# ELAVL1 – Uncharacterized protein, Cavia porcellus

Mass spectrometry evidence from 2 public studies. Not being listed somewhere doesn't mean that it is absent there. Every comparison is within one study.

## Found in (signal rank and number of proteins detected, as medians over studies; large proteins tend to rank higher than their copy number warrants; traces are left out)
cochlea — no. 460 of 1300 (1 study)
choroid — no. 1100 of 6700 (1 study)
retina — no. 1200 of 6600 (1 study)
sclera — no. 1900 of 6100 (1 study)